Title: RPL18 (Large ribosomal subunit protein eL18) in Macaca fascicularis

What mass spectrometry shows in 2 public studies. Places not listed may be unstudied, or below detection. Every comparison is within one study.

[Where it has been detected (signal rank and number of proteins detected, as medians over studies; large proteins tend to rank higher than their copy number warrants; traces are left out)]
spinal cord: rank 1500 of 5200 (1 study)
cerebral cortex: rank 3000 of 5300 (1 study)

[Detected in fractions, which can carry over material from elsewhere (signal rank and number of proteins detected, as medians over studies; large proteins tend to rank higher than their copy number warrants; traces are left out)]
cerebral cortex, synaptosomes: rank 1700 of 7900 (1 study)